## Fech (Ferrochelatase), Rattus norvegicus [D3ZBM3]

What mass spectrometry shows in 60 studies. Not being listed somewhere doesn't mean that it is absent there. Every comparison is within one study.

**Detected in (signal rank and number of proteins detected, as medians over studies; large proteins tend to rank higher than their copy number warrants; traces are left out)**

• right atrium: no. 860 of 5700 (1 study)
• left atrium: no. 910 of 5600 (1 study)
• blood: no. 460 of 1400 (1 study)
• left ventricle: no. 990 of 5400 (1 study)
• Sertoli cells: no. 980 of 4400 (1 study)
• right ventricle: no. 1100 of 5300 (1 study)
• atrial cardiomyocytes: no. 1000 of 4400 (1 study)
• INS-1E cells: no. 1700 of 10000 (1 study)
• heart: no. 1100 of 4200 (9 studies, middle half 1000 to 1300)
• heart left ventricle: no. 1100 of 3300 (4 studies, 640 to 1700)
• primitive heart tube: no. 1700 of 7100 (1 study)
• liver: no. 1300 of 3900 (6 studies, 900 to 1400)
• spermatocytes: no. 1400 of 4300 (1 study)
• neurointermediate lobe of pituitary: no. 1900 of 7400 (2 studies, 1800 to 2000)
• spinal cord: no. 1900 of 6700 (2 studies, 340 to 3400)
• kidney tubules: no. 1800 of 5900 (1 study)
• frontal cortex: no. 1800 of 5800 (2 studies, 1700 to 1900)
• spermatids: no. 1700 of 4200 (1 study)
• bone marrow mesenchymal stromal cells: no. 2200 of 7300 (1 study)
• cardiomyocytes: no. 1800 of 4700 (2 studies, 1100 to 2600)
• brain: no. 2100 of 6100 (2 studies, 1900 to 2300)
• INS-1 cells: no. 1900 of 5000 (1 study)
• cultured neuronal cells: no. 2200 of 6300 (1 study)
• medial amygdala: no. 1800 of 4500 (1 study)
• glomerulus: no. 2200 of 6200 (1 study)
• hippocampus: no. 2000 of 4600 (8 studies, middle half 1800 to 2400)
• kidney: no. 2500 of 7300 (3 studies, 1800 to 3000)
• neocortex: no. 1700 of 3300 (1 study)
• primary hepatocytes: no. 1500 of 2200 (1 study)
• cerebellar white matter: no. 2200 of 4900 (1 study)
• skeletal muscle: no. 1900 of 3400 (1 study)
• submandibular gland: no. 2200 of 4700 (1 study)
• medial prefrontal cortex: no. 2300 of 4500 (1 study)
• prostate: no. 2200 of 3900 (1 study)
• lung: no. 3200 of 7600 (2 studies, 3100 to 3300)
• cerebellum molecular layer: no. 2600 of 5100 (1 study)
• trigeminal ganglion: no. 2600 of 4800 (1 study)
• cortical neurons: no. 2600 of 4700 (1 study)
• nucleus accumbens: no. 3300 of 5900 (2 studies, 3100 to 3500)
• heart primordium: no. 4300 of 7200 (1 study)

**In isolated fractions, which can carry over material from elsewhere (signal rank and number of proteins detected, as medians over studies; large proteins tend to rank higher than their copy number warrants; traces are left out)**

• INS-1E cells, membranes: no. 680 of 9300 (1 study)
• right ventricle, mitochondria: no. 570 of 2500 (1 study)
• frontal cortex, synaptosomes: no. 1100 of 6700 (1 study)
• INS-1E cells, nucleus: no. 2300 of 9300 (1 study)

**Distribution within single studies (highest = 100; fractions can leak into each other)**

• skeletal muscle 100, kidney 57, lung 51, testis 34
• fractions of INS-1E cells: membranes 100, whole 34, nucleus 24

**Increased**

• membrane-enriched fraction of rat L6 myoblast cell line differentiated into myotubes | 7-day myotubes vs undifferentiated myoblasts | 1.6-fold (n=3)

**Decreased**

• angiotumoroids of primary rat breast tumor cells co-cultured with adipose-derived microvascular fragments in low-attachment culture vs spheroids of primary rat breast tumor cells grown in low-attachment culture | angiotumoroid (tumor cells plus microvascular fragments) vs tumor cell spheroid | quantified only in Tumor spheroid (n=4)
• angiotumoroids of primary rat breast tumor cells co-cultured with adipose-derived microvascular fragments in low-attachment culture vs spheroids of rat adipose-derived microvascular fragments grown in low-attachment culture | angiotumoroid (tumor cells plus microvascular fragments) vs microvascular fragment spheroid | quantified only in MVF spheroid (n=4)

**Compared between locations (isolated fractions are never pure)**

• femoral bone tissue of rats | defect callus with scaffold vs contralateral bone, non-diabetic rats, 21 days | 1.6-fold lower (n=4)
• femoral bone tissue of rats | defect callus with scaffold vs contralateral bone, diabetic rats, 21 days | 1.8-fold lower (n=4)
• Rattus norvegicus INS-1E cells | membrane fraction vs total lysate | 2.4-fold higher (n=3)
• Rattus norvegicus | leg muscle vs kidney | 1.9-fold higher (n=4)